TG 18:1_37:0

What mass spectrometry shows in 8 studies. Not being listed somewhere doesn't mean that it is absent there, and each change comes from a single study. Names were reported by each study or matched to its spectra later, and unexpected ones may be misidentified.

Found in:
blood plasma (Homo sapiens)  3 studies
blood serum (Homo sapiens)  1 study
umbilical cord blood plasma (Homo sapiens)  1 study
A549 cells (Homo sapiens)  1 study
bone marrow-derived macrophages (Mus musculus)  1 study
liver (Mus musculus)  1 study

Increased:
doxycycline vs no doxycycline, NRF2 Neh4,5 mutant construct — human A549 lung cancer cells with doxycycline-inducible NRF2 shRNA and rescue construct — 1.6-fold (n=4)
TLR2 ligand (48 h) vs no ligand, both preloaded with acetylated LDL — bone marrow-derived macrophages from male C57BL/6J mice — 1.5-fold (n=4)
TLR3 ligand (48 h) vs no ligand, both preloaded with acetylated LDL — bone marrow-derived macrophages from male C57BL/6J mice — 4.1-fold (n=4)
TLR4 ligand (48 h) vs no ligand, both preloaded with acetylated LDL — bone marrow-derived macrophages from male C57BL/6J mice — 8.1-fold (n=4)
TLR7 ligand (48 h) vs no ligand, both preloaded with acetylated LDL — bone marrow-derived macrophages from male C57BL/6J mice — 5.6-fold (n=4)
TLR9 ligand (48 h) vs no ligand, both preloaded with acetylated LDL — bone marrow-derived macrophages from male C57BL/6J mice — 1.6-fold (n=4)
TLR3 ligand (24 h) vs untreated — bone marrow-derived macrophages differentiated in culture from C57BL/6J mice — 2.2-fold (n=4)
TLR4 ligand (24 h) vs untreated — bone marrow-derived macrophages differentiated in culture from C57BL/6J mice — 2.4-fold (n=4)
TLR2 ligand (48 h) vs untreated — bone marrow-derived macrophages from C57BL/6J mice — 3.3-fold (n=4)
TLR3 ligand (48 h) vs untreated — bone marrow-derived macrophages from C57BL/6J mice — 28-fold (n=4)
TLR4 ligand (48 h) vs untreated — bone marrow-derived macrophages from C57BL/6J mice — 15-fold (n=4)
TLR7 ligand (48 h) vs untreated — bone marrow-derived macrophages from C57BL/6J mice — 14-fold (n=4)
TLR9 ligand (48 h) vs untreated — bone marrow-derived macrophages from C57BL/6J mice — 5.8-fold (n=4)
interferon-gamma vs untreated — bone marrow-derived macrophages from C57BL/6J mice, wild-type — 2.2-fold (n=4)
TLR3 ligand vs untreated — bone marrow-derived macrophages from C57BL/6J mice, wild-type — 10-fold (n=4)
TLR4 ligand vs untreated — bone marrow-derived macrophages from C57BL/6J mice, wild-type — 7.2-fold (n=4)
TLR4 ligand plus interferon-gamma vs untreated — bone marrow-derived macrophages from C57BL/6J mice, wild-type — 8.5-fold (n=4); this study has 3 more such comparisons